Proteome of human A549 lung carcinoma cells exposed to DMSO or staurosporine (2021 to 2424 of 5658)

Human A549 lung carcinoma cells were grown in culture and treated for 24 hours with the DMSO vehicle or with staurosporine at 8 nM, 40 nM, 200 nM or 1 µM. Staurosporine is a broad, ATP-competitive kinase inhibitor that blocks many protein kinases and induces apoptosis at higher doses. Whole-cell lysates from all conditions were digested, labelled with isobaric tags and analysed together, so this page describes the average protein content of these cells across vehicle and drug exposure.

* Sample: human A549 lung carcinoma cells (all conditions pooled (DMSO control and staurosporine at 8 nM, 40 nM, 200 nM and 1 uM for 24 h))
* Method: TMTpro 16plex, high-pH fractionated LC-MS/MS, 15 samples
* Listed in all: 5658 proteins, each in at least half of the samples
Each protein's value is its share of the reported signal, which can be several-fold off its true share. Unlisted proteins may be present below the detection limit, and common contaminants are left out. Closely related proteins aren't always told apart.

ANKHD1 (Ankyrin repeat and KH domain-containing protein 1): 73 ppm; DUSP23 (Dual specificity protein phosphatase 23): 73 ppm; RTF1 (RNA polymerase-associated protein RTF1 homolog): 73 ppm; GOLM2 (Protein GOLM2): 73 ppm; NDUFA4 (Cytochrome c oxidase subunit NDUFA4): 73 ppm; CDK5RAP3 (CDK5 regulatory subunit-associated protein 3): 73 ppm; ATRX (Transcriptional regulator ATRX): 73 ppm; SACM1L (Phosphatidylinositol-3-phosphatase SAC1): 73 ppm; MSI2 (RNA-binding protein Musashi homolog 2): 73 ppm; MANF (Mesencephalic astrocyte-derived neurotrophic factor): 73 ppm.
ANAPC2 (Anaphase-promoting complex subunit 2): 73 ppm; INTS11 (Integrator complex subunit 11): 73 ppm; HRAS (GTPase HRas): 72 ppm; MBNL1 (Muscleblind-like protein 1): 72 ppm; VPS16 (Vacuolar protein sorting-associated protein 16 homolog): 72 ppm; BABAM2 (BRISC and BRCA1-A complex member 2): 72 ppm; KGD4 (Alpha-ketoglutarate dehydrogenase component 4): 72 ppm; QDPR (Dihydropteridine reductase): 72 ppm; GPAT4 (Glycerol-3-phosphate acyltransferase 4): 72 ppm; AFAP1L2 (Actin filament-associated protein 1-like 2): 72 ppm.
CLASP1 (CLIP-associating protein 1): 72 ppm; BCAM (Basal cell adhesion molecule): 72 ppm; MRI1 (Methylthioribose-1-phosphate isomerase): 72 ppm; CAMK2D (Calcium/calmodulin-dependent protein kinase type II subunit delta): 72 ppm; PBDC1 (Protein PBDC1): 72 ppm; TOMM34 (Mitochondrial import receptor subunit TOM34): 72 ppm; RFC5 (Replication factor C subunit 5): 72 ppm; PRKACA (cAMP-dependent protein kinase catalytic subunit alpha): 72 ppm; AGO2 (Protein argonaute-2): 72 ppm; ZPR1 (Zinc finger protein ZPR1): 72 ppm.
PDXDC1 (Pyridoxal-dependent decarboxylase domain-containing protein 1): 72 ppm; SMARCA2 (SWI/SNF-related matrix-associated actin-dependent regulator of chromatin subfamily A member 2): 72 ppm; LARP4 (La-related protein 4): 72 ppm; CPT2 (Carnitine O-palmitoyltransferase 2, mitochondrial): 72 ppm; COPZ1 (Coatomer subunit zeta-1): 72 ppm; TRIP11 (Thyroid receptor-interacting protein 11): 72 ppm; ATP6V0D1 (V-type proton ATPase subunit d 1): 72 ppm; FIS1 (Mitochondrial fission 1 protein): 72 ppm; GTF3C2 (General transcription factor 3C polypeptide 2): 71 ppm; TXNDC9 (Thioredoxin domain-containing protein 9): 71 ppm.
RHOF (Rho-related GTP-binding protein RhoF): 71 ppm; ORC3 (Origin recognition complex subunit 3): 71 ppm; MRPL14 (Large ribosomal subunit protein uL14m): 71 ppm; POLR2E (DNA-directed RNA polymerases I, II, and III subunit RPABC1): 71 ppm; NR3C1 (Glucocorticoid receptor): 71 ppm; CDH2 (Cadherin-2): 71 ppm; GLDC (Glycine dehydrogenase (decarboxylating), mitochondrial): 71 ppm; PTRHD1 (Putative peptidyl-tRNA hydrolase PTRHD1): 71 ppm; KIF22 (Kinesin-like protein KIF22): 71 ppm; DTD1 (D-aminoacyl-tRNA deacylase 1): 71 ppm.
RHOG (Rho-related GTP-binding protein RhoG): 71 ppm; PYCR1 (Pyrroline-5-carboxylate reductase 1, mitochondrial): 71 ppm; KRR1 (KRR1 small subunit processome component homolog): 71 ppm; DHX38 (Pre-mRNA-splicing factor ATP-dependent RNA helicase PRP16): 71 ppm; HEXA (Beta-hexosaminidase subunit alpha): 70 ppm; ACBD3 (Golgi resident protein GCP60): 70 ppm; GBA1 (Lysosomal acid glucosylceramidase): 70 ppm; ERCC6L (DNA excision repair protein ERCC-6-like): 70 ppm; RLIG1 (RNA ligase 1): 70 ppm; DLGAP5 (Disks large-associated protein 5): 70 ppm.
SNRNP40 (U5 small nuclear ribonucleoprotein 40 kDa protein): 70 ppm; PNPO (Pyridoxine-5'-phosphate oxidase): 70 ppm; SNX5 (Sorting nexin-5): 70 ppm; ANXA8L1/ANXA8 (Annexin A8-like protein 1): 70 ppm; PUM1 (Pumilio homolog 1): 70 ppm; GNG12 (Guanine nucleotide-binding protein G(I)/G(S)/G(O) subunit gamma-12): 70 ppm; MTX1 (Metaxin-1): 70 ppm; PCYT1A (Choline-phosphate cytidylyltransferase A): 70 ppm; PSMF1 (Proteasome inhibitor PI31 subunit): 70 ppm; ATP6V1G1 (V-type proton ATPase subunit G 1): 70 ppm.
DHX57 (Putative ATP-dependent RNA helicase DHX57): 70 ppm; CSNK1A1 (Casein kinase I isoform alpha): 69 ppm; GOLGA5 (Golgin subfamily A member 5): 69 ppm; EXOSC7 (Exosome complex component RRP42): 69 ppm; MTX3 (Metaxin-3): 69 ppm; C17orf75 (Protein Njmu-R1): 69 ppm; PPIG (Peptidyl-prolyl cis-trans isomerase G): 69 ppm; TTC4 (Tetratricopeptide repeat protein 4): 69 ppm; DNAJB4 (DnaJ homolog subfamily B member 4): 69 ppm; DCTPP1 (dCTP pyrophosphatase 1): 69 ppm.
ATP5MF (ATP synthase F(0) complex subunit f, mitochondrial): 69 ppm; HEXB (Beta-hexosaminidase subunit beta): 69 ppm; THOC7 (THO complex subunit 7): 69 ppm; MIA2 (Melanoma inhibitory activity protein 2): 69 ppm; F11R (Junctional adhesion molecule A): 69 ppm; FTO (Alpha-ketoglutarate-dependent dioxygenase FTO): 69 ppm; PTPN23 (Tyrosine-protein phosphatase non-receptor type 23): 69 ppm; KRI1 (Protein KRI1 homolog): 69 ppm; CTNNB1 (Catenin beta-1): 69 ppm; YKT6 (Synaptobrevin homolog YKT6): 69 ppm.
FMR1 (Fragile X messenger ribonucleoprotein 1): 69 ppm; CCDC93 (Coiled-coil domain-containing protein 93): 69 ppm; UBL5 (Ubiquitin-like protein 5): 68 ppm; NHP2 (H/ACA ribonucleoprotein complex subunit 2): 68 ppm; CEP55 (Centrosomal protein of 55 kDa): 68 ppm; SCFD1 (Sec1 family domain-containing protein 1): 68 ppm; ARFGEF2 (Brefeldin A-inhibited guanine nucleotide-exchange protein 2): 68 ppm; CPPED1 (Serine/threonine-protein phosphatase CPPED1): 68 ppm; C11orf68 (UPF0696 protein C11orf68): 68 ppm; ASMTL (Probable bifunctional dTTP/UTP pyrophosphatase/methyltransferase protein): 68 ppm.
ZNF787 (Zinc finger protein 787): 68 ppm; TRIP6 (Thyroid receptor-interacting protein 6): 68 ppm; AP1B1 (AP-1 complex subunit beta-1): 68 ppm; HARS2 (Histidine--tRNA ligase, mitochondrial): 68 ppm; NCOA5 (Nuclear receptor coactivator 5): 68 ppm; NUP54 (Nucleoporin p54): 68 ppm; MTIF2 (Translation initiation factor IF-2, mitochondrial): 68 ppm; INTS13 (Integrator complex subunit 13): 68 ppm; NAA25 (N-alpha-acetyltransferase 25, NatB auxiliary subunit): 68 ppm; URI1 (Unconventional prefoldin RPB5 interactor 1): 67 ppm.
TFPI2 (Tissue factor pathway inhibitor 2): 67 ppm; PCM1 (Pericentriolar material 1 protein): 67 ppm; TUBA1C (Tubulin alpha-1C chain): 67 ppm; UBE2O ((E3-independent) E2 ubiquitin-conjugating enzyme): 67 ppm; LYAR (Cell growth-regulating nucleolar protein): 67 ppm; NUMB (Protein numb homolog): 67 ppm; GPRC5A (Retinoic acid-induced protein 3): 67 ppm; GADD45GIP1 (Large ribosomal subunit protein mL64): 67 ppm; CD2AP (CD2-associated protein): 67 ppm; GABARAP (Gamma-aminobutyric acid receptor-associated protein): 67 ppm.
PLS1 (Plastin-1): 67 ppm; FYCO1 (FYVE and coiled-coil domain-containing protein 1): 67 ppm; EIF4G3 (Eukaryotic translation initiation factor 4 gamma 3): 67 ppm; CHMP5 (Charged multivesicular body protein 5): 67 ppm; LSM14A (Protein LSM14 homolog A): 67 ppm; AIFM2 (Ferroptosis suppressor protein 1): 67 ppm; MGLL (Monoglyceride lipase): 66 ppm; POP1 (Ribonucleases P/MRP protein subunit POP1): 66 ppm; ITSN2 (Intersectin-2): 66 ppm; DNAJC11 (DnaJ homolog subfamily C member 11): 66 ppm.
SNX12 (Sorting nexin-12): 66 ppm; COPS8 (COP9 signalosome complex subunit 8): 66 ppm; PTMS (Parathymosin): 66 ppm; DNPH1 (5-hydroxymethyl-dUMP N-hydrolase): 66 ppm; ALDH5A1 (Succinate-semialdehyde dehydrogenase, mitochondrial): 66 ppm; IQGAP3 (Ras GTPase-activating-like protein IQGAP3): 66 ppm; KNOP1 (Lysine-rich nucleolar protein 1): 66 ppm; LARP7 (La-related protein 7): 66 ppm; MTPAP (Poly(A) RNA polymerase, mitochondrial): 66 ppm; CCDC88A (Girdin): 66 ppm.
HMBS (Porphobilinogen deaminase): 66 ppm; ADPGK (ADP-dependent glucokinase): 66 ppm; MRPS6 (Small ribosomal subunit protein bS6m): 65 ppm; ELP3 (Elongator complex protein 3): 65 ppm; ADAM9 (Disintegrin and metalloproteinase domain-containing protein 9): 65 ppm; RAB13 (Ras-related protein Rab-13): 65 ppm; RNF121/RNF175 (E3 ubiquitin ligase RNF121): 65 ppm; FAM98A (Protein FAM98A): 65 ppm; PYCARD (Apoptosis-associated speck-like protein containing a CARD): 65 ppm; ZFPL1 (Zinc finger protein-like 1): 65 ppm.
VPS53 (Vacuolar protein sorting-associated protein 53 homolog): 65 ppm; TLN2 (Talin-2): 65 ppm; MRPL22 (Large ribosomal subunit protein uL22m): 65 ppm; NDUFA5 (NADH dehydrogenase [ubiquinone] 1 alpha subcomplex subunit 5): 65 ppm; DNTTIP2 (Deoxynucleotidyltransferase terminal-interacting protein 2): 65 ppm; CEP170 (Centrosomal protein of 170 kDa): 65 ppm; DCPS (m7GpppX diphosphatase): 65 ppm; CD55 (Complement decay-accelerating factor): 65 ppm; LSG1 (Large subunit GTPase 1 homolog): 65 ppm; SFXN3 (Sideroflexin-3): 65 ppm.
SH3GLB1 (Endophilin-B1): 64 ppm; FKBP2 (Peptidyl-prolyl cis-trans isomerase FKBP2): 64 ppm; TGFB1I1 (Transforming growth factor beta-1-induced transcript 1 protein): 64 ppm; MRPL20 (Large ribosomal subunit protein bL20m): 64 ppm; HIBCH (3-hydroxyisobutyryl-CoA hydrolase, mitochondrial): 64 ppm; ARFIP1 (Arfaptin-1): 64 ppm; SEPHS1 (Selenide, water dikinase 1): 64 ppm; CNN3 (Calponin-3): 64 ppm; CRNKL1 (Crooked neck-like protein 1): 64 ppm; FLAD1 (FAD synthase): 64 ppm.
TOMM20 (Mitochondrial import receptor subunit TOM20 homolog): 64 ppm; PPIE (Peptidyl-prolyl cis-trans isomerase E): 64 ppm; OGT (UDP-N-acetylglucosamine--peptide N-acetylglucosaminyltransferase 110 kDa subunit): 64 ppm; ERLEC1 (Endoplasmic reticulum lectin 1): 64 ppm; METTL13 (eEF1A lysine and N-terminal methyltransferase): 64 ppm; STXBP2 (Syntaxin-binding protein 2): 64 ppm; FBXO22 (F-box only protein 22): 64 ppm; DBR1 (Lariat debranching enzyme): 64 ppm; NUP37 (Nucleoporin Nup37): 64 ppm; TAX1BP1 (Tax1-binding protein 1): 64 ppm.
IMPA1 (Inositol monophosphatase 1): 64 ppm; SLC25A12 (Electrogenic aspartate/glutamate antiporter SLC25A12, mitochondrial): 63 ppm; SH2D4A (SH2 domain-containing protein 4A): 63 ppm; STK39 (STE20/SPS1-related proline-alanine-rich protein kinase): 63 ppm; LANCL1 (Glutathione S-transferase LANCL1): 63 ppm; SNRPC (U1 small nuclear ribonucleoprotein C): 63 ppm; PSMB3 (Proteasome subunit beta type-3): 63 ppm; FKBP5 (Peptidyl-prolyl cis-trans isomerase FKBP5): 63 ppm; ATP5MJ (ATP synthase F(0) complex subunit j, mitochondrial): 63 ppm; GNPAT (Dihydroxyacetone phosphate acyltransferase): 63 ppm.
RASA1 (Ras GTPase-activating protein 1): 63 ppm; LIMCH1 (LIM and calponin homology domains-containing protein 1): 63 ppm; FAM162A (Protein FAM162A): 63 ppm; POLR2C (DNA-directed RNA polymerase II subunit RPB3): 63 ppm; ARHGAP5 (Rho GTPase-activating protein 5): 63 ppm; CERT1 (Ceramide transfer protein): 63 ppm; NUBP2 (Cytosolic Fe-S cluster assembly factor NUBP2): 63 ppm; RAD21 (Double-strand-break repair protein rad21 homolog): 63 ppm; MRPL32 (Large ribosomal subunit protein bL32m): 63 ppm; PDLIM2 (PDZ and LIM domain protein 2): 62 ppm.
EPHB2 (Ephrin type-B receptor 2): 62 ppm; TOR1AIP2 (Torsin-1A-interacting protein 2): 62 ppm; NDUFS7 (NADH dehydrogenase [ubiquinone] iron-sulfur protein 7, mitochondrial): 62 ppm; TIMM9 (Mitochondrial import inner membrane translocase subunit Tim9): 62 ppm; SNX27 (Sorting nexin-27): 62 ppm; BORCS6 (BLOC-1-related complex subunit 6): 62 ppm; MMS19 (MMS19 nucleotide excision repair protein homolog): 62 ppm; UFL1 (E3 UFM1-protein ligase 1): 62 ppm; PAIP1 (Polyadenylate-binding protein-interacting protein 1): 62 ppm; ANTXR1 (Anthrax toxin receptor 1): 62 ppm.
FHL1 (Four and a half LIM domains protein 1): 62 ppm; PYCR2 (Pyrroline-5-carboxylate reductase 2): 62 ppm; PPIH (Peptidyl-prolyl cis-trans isomerase H): 62 ppm; TFB2M (Dimethyladenosine transferase 2, mitochondrial): 61 ppm; BUD23 (18S rRNA (guanine-N(7))-methyltransferase): 61 ppm; ARHGAP35 (Rho GTPase-activating protein 35): 61 ppm; DNAJC13 (DnaJ homolog subfamily C member 13): 61 ppm; SEMA3C (Semaphorin-3C): 61 ppm; NOP10 (H/ACA ribonucleoprotein complex subunit 3): 61 ppm; ORC2 (Origin recognition complex subunit 2): 61 ppm.
EXOSC1 (Exosome complex component CSL4): 61 ppm; RAP2B/RAP2A (Ras-related protein Rap-2b): 61 ppm; HCCS (Holocytochrome c-type synthase): 61 ppm; AGRN (Agrin): 61 ppm; NUDT9 (ADP-ribose pyrophosphatase, mitochondrial): 60 ppm; THOC3 (THO complex subunit 3): 60 ppm; RAB34 (Ras-related protein Rab-34): 60 ppm; ELOB (Elongin-B): 60 ppm; AKAP8 (A-kinase anchor protein 8): 60 ppm; BOLA2 (BolA-like protein 2): 60 ppm.
PARVA (Alpha-parvin): 60 ppm; ZC3H14 (Zinc finger CCCH domain-containing protein 14): 60 ppm; SYNGR2 (Synaptogyrin-2): 60 ppm; VAT1 (Synaptic vesicle membrane protein VAT-1 homolog): 60 ppm; GALNT1 (Polypeptide N-acetylgalactosaminyltransferase 1): 59 ppm; NT5E (5'-nucleotidase): 59 ppm; SREK1 (Splicing regulatory glutamine/lysine-rich protein 1): 59 ppm; GYG1 (Glycogenin-1): 59 ppm; MRPL11 (Large ribosomal subunit protein uL11m): 59 ppm; GFUS (GDP-L-fucose synthase): 59 ppm.
MAP7D3 (MAP7 domain-containing protein 3): 59 ppm; P4HA1 (Prolyl 4-hydroxylase subunit alpha-1): 59 ppm; FAM114A1 (Protein NOXP20): 59 ppm; BPTF (Nucleosome-remodeling factor subunit BPTF): 59 ppm; ITGA5 (Integrin alpha-5): 59 ppm; MRPL12 (Large ribosomal subunit protein bL12m): 59 ppm; SUPV3L1 (ATP-dependent RNA helicase SUPV3L1, mitochondrial): 59 ppm; MAP4K4 (Mitogen-activated protein kinase kinase kinase kinase 4): 59 ppm; SPTLC2 (Serine palmitoyltransferase 2): 59 ppm; PAPOLA (Poly(A) polymerase alpha): 59 ppm.
EMG1 (Ribosomal RNA small subunit methyltransferase NEP1): 59 ppm; ANAPC1 (Anaphase-promoting complex subunit 1): 59 ppm; ROCK1 (Rho-associated protein kinase 1): 59 ppm; COPE (Coatomer subunit epsilon): 59 ppm; USP3 (Ubiquitin carboxyl-terminal hydrolase 3): 58 ppm; RBM15 (RNA-binding protein 15): 58 ppm; PAXX (Protein PAXX): 58 ppm; SKIC3 (Superkiller complex protein 3): 58 ppm; RHOT2 (Mitochondrial Rho GTPase 2): 58 ppm; PAK1IP1 (p21-activated protein kinase-interacting protein 1): 58 ppm.
CDC123 (Translation initiation factor eIF2 assembly protein): 58 ppm; MRPS2 (Small ribosomal subunit protein uS2m): 58 ppm; WDR5 (WD repeat-containing protein 5): 58 ppm; CDC16 (Cell division cycle protein 16 homolog): 58 ppm; GNA13 (Guanine nucleotide-binding protein subunit alpha-13): 58 ppm; KNTC1 (Kinetochore-associated protein 1): 58 ppm; PRKRA (Interferon-inducible double-stranded RNA-dependent protein kinase activator A): 58 ppm; EWSR1 (RNA-binding protein EWS): 58 ppm; HDHD5 (Haloacid dehalogenase-like hydrolase domain-containing 5): 58 ppm; TUBGCP2 (Gamma-tubulin complex component 2): 58 ppm.
TMEM65 (Transmembrane protein 65): 58 ppm; ATP2B3 (Plasma membrane calcium-transporting ATPase 3): 58 ppm; UBA3 (NEDD8-activating enzyme E1 catalytic subunit): 57 ppm; FADD (FAS-associated death domain protein): 57 ppm; BAZ1A (Bromodomain adjacent to zinc finger domain protein 1A): 57 ppm; ECD (Protein ecdysoneless homolog): 57 ppm; THOC1 (THO complex subunit 1): 57 ppm; THADA (tRNA (32-2'-O)-methyltransferase regulator THADA): 57 ppm; MTA1 (Metastasis-associated protein MTA1): 57 ppm; PLOD1 (Procollagen-lysine,2-oxoglutarate 5-dioxygenase 1): 57 ppm.
CUL4A (Cullin-4A): 57 ppm; WDR11 (WD repeat-containing protein 11): 57 ppm; PSME4 (Proteasome activator complex subunit 4): 57 ppm; TPPP3 (Tubulin polymerization-promoting protein family member 3): 57 ppm; TMCO1 (Calcium load-activated calcium channel): 57 ppm; ACSL4 (Long-chain-fatty-acid--CoA ligase 4): 56 ppm; MYL1/MYL3 (Myosin light chain 1/3, skeletal muscle isoform): 56 ppm; LSM8 (U6 snRNA-associated Sm-like protein LSm8): 56 ppm; GORASP2 (Golgi reassembly-stacking protein 2): 56 ppm; PTPN6 (Tyrosine-protein phosphatase non-receptor type 6): 56 ppm.
WDR26 (WD repeat-containing protein 26): 56 ppm; MDN1 (Midasin): 56 ppm; SCYL2 (SCY1-like protein 2): 56 ppm; FLYWCH2 (FLYWCH family member 2): 56 ppm; GSTK1 (Glutathione S-transferase kappa 1): 56 ppm; IK (Protein Red): 56 ppm; ADAM17 (Disintegrin and metalloproteinase domain-containing protein 17): 56 ppm; ACSF3 (Malonate--CoA ligase ACSF3, mitochondrial): 56 ppm; TOLLIP (Toll-interacting protein): 56 ppm; PRP4K (Serine/threonine-protein kinase PRP4 homolog): 56 ppm.
HMMR (Hyaluronan mediated motility receptor): 56 ppm; SNX9 (Sorting nexin-9): 56 ppm; MT1E (Metallothionein-1E): 56 ppm; NIP7 (60S ribosome subunit biogenesis protein NIP7 homolog): 56 ppm; OCRL (Inositol polyphosphate 5-phosphatase OCRL): 56 ppm; GHITM (Growth hormone-inducible transmembrane protein): 56 ppm; POLRMT (DNA-directed RNA polymerase, mitochondrial): 55 ppm; THOC6 (THO complex subunit 6): 55 ppm; ERBIN (Erbin): 55 ppm; ASAH1 (Acid ceramidase): 55 ppm.
AFG2A (ATPase family gene 2 protein homolog A): 55 ppm; OSBPL8 (Oxysterol-binding protein-related protein 8): 55 ppm; CARMIL1 (F-actin-uncapping protein LRRC16A): 55 ppm; DUS2 (tRNA-dihydrouridine(20) synthase [NAD(P)+]-like): 55 ppm; GCC2 (GRIP and coiled-coil domain-containing protein 2): 55 ppm; PTBP3 (Polypyrimidine tract-binding protein 3): 55 ppm; DDB2 (DNA damage-binding protein 2): 55 ppm; RB1 (Retinoblastoma-associated protein): 55 ppm; KIAA2013 (Uncharacterized protein KIAA2013): 55 ppm; GCDH (Glutaryl-CoA dehydrogenase, mitochondrial): 55 ppm.
PTGFRN (Prostaglandin F2 receptor negative regulator): 55 ppm; TTC9C (Tetratricopeptide repeat protein 9C): 55 ppm; ABRAXAS2 (BRISC complex subunit Abraxas 2): 55 ppm; TACC3 (Transforming acidic coiled-coil-containing protein 3): 55 ppm; IFT74 (Intraflagellar transport protein 74 homolog): 55 ppm; STAMBP (STAM-binding protein): 55 ppm; TXNDC12 (Thioredoxin domain-containing protein 12): 55 ppm; HLA-A (HLA class I histocompatibility antigen, A alpha chain): 54 ppm; PPT1 (Palmitoyl-protein thioesterase 1): 54 ppm; WASH3P/WASH2P/WASHC1 (Putative WAS protein family homolog 3): 54 ppm.
MRPS23 (Small ribosomal subunit protein mS23): 54 ppm; DDX10 (Probable ATP-dependent RNA helicase DDX10): 54 ppm; RABAC1 (Prenylated Rab acceptor protein 1): 54 ppm; AQR (RNA helicase aquarius): 54 ppm; ACSF2 (Medium-chain acyl-CoA ligase ACSF2, mitochondrial): 54 ppm; UBE2S (Ubiquitin-conjugating enzyme E2 S): 54 ppm; TMEM11 (Transmembrane protein 11, mitochondrial): 54 ppm; PPP2R5D (Serine/threonine-protein phosphatase 2A 56 kDa regulatory subunit delta isoform): 54 ppm; TRAF2 (TNF receptor-associated factor 2): 54 ppm; VKORC1L1 (Vitamin K epoxide reductase complex subunit 1-like protein 1): 54 ppm.
SH3PXD2B (SH3 and PX domain-containing protein 2B): 54 ppm; SAR1B (Small COPII coat GTPase SAR1B): 54 ppm; DDX50 (ATP-dependent RNA helicase DDX50): 54 ppm; IFT27 (Intraflagellar transport protein 27 homolog): 54 ppm; GPHN (Gephyrin): 54 ppm; MRPS35 (Small ribosomal subunit protein mS35): 54 ppm; MRPL23 (Large ribosomal subunit protein uL23m): 54 ppm; SYNE2 (Nesprin-2): 54 ppm; MRM1 (rRNA methyltransferase 1, mitochondrial): 54 ppm; AFDN (Afadin): 54 ppm.
STRN (Striatin): 54 ppm; EIF1 (Eukaryotic translation initiation factor 1): 53 ppm; PPP1R21 (Protein phosphatase 1 regulatory subunit 21): 53 ppm; SLC25A22 (Mitochondrial glutamate carrier 1): 53 ppm; PARD6B (Partitioning defective 6 homolog beta): 53 ppm; THOC5 (THO complex subunit 5): 53 ppm; PER2 (Period circadian protein homolog 2): 53 ppm; AGTRAP (Type-1 angiotensin II receptor-associated protein): 53 ppm; PPP6R3 (Serine/threonine-protein phosphatase 6 regulatory subunit 3): 53 ppm; TRAM1 (Translocating chain-associated membrane protein 1): 53 ppm.
LEMD3 (Inner nuclear membrane protein Man1): 53 ppm; PRKCI (Protein kinase C iota type): 53 ppm; ZC2HC1A (Zinc finger C2HC domain-containing protein 1A): 53 ppm; C8orf82 (UPF0598 protein C8orf82): 53 ppm; DAG1 (Dystroglycan 1): 53 ppm; DIAPH2 (Protein diaphanous homolog 2): 53 ppm; POFUT1 (GDP-fucose protein O-fucosyltransferase 1): 53 ppm; MRPL9 (Large ribosomal subunit protein bL9m): 53 ppm; GSDME (Gasdermin-E): 53 ppm; NUDT21 (Cleavage and polyadenylation specificity factor subunit 5): 53 ppm.
RRP15 (RRP15-like protein): 53 ppm; ATP1B3 (Sodium/potassium-transporting ATPase subunit beta-3): 53 ppm; KIF3B (Kinesin-like protein KIF3B): 53 ppm; PPP4C (Serine/threonine-protein phosphatase 4 catalytic subunit): 53 ppm; WTAP (Pre-mRNA-splicing regulator WTAP): 53 ppm; UBR5 (E3 ubiquitin-protein ligase UBR5): 53 ppm; ATP6V0A1 (V-type proton ATPase 116 kDa subunit a 1): 53 ppm; LCLAT1 (Lysocardiolipin acyltransferase 1): 53 ppm; KIF4A (Chromosome-associated kinesin KIF4A): 53 ppm; CLPP (ATP-dependent Clp protease proteolytic subunit, mitochondrial): 52 ppm.
TRMT112 (Multifunctional methyltransferase subunit TRM112-like protein): 52 ppm; ADD2 (Beta-adducin): 52 ppm; ERAL1 (GTPase Era, mitochondrial): 52 ppm; PTPN1 (Tyrosine-protein phosphatase non-receptor type 1): 52 ppm; MRPL44 (Large ribosomal subunit protein mL44): 52 ppm; CARHSP1 (Calcium-regulated heat-stable protein 1): 52 ppm; RBMS1 (RNA-binding motif, single-stranded-interacting protein 1): 52 ppm; HMGN2 (Non-histone chromosomal protein HMG-17): 52 ppm; ATG3 (Ubiquitin-like-conjugating enzyme ATG3): 52 ppm; METTL16 (RNA N(6)-adenosine-methyltransferase METTL16): 52 ppm.
AKAP8L (A-kinase anchor protein 8-like): 52 ppm; METTL1 (tRNA (guanine-N(7)-)-methyltransferase): 52 ppm; LYPLA1 (Acyl-protein thioesterase 1): 52 ppm; SUGP2 (SURP and G-patch domain-containing protein 2): 52 ppm; OSBPL3 (Oxysterol-binding protein-related protein 3): 52 ppm; NUCKS1 (Nuclear ubiquitous casein and cyclin-dependent kinase substrate 1): 52 ppm; ADI1 (Acireductone dioxygenase): 52 ppm; EMC7 (Endoplasmic reticulum membrane protein complex subunit 7): 52 ppm; IRF2BP1 (Interferon regulatory factor 2-binding protein 1): 52 ppm; TASOR (Protein TASOR): 52 ppm.
RBPMS (RNA-binding protein with multiple splicing): 51 ppm; RPRD2 (Regulation of nuclear pre-mRNA domain-containing protein 2): 51 ppm; SIRPA/SIRPB1 (Tyrosine-protein phosphatase non-receptor type substrate 1): 51 ppm; PYM1 (Partner of Y14 and mago): 51 ppm.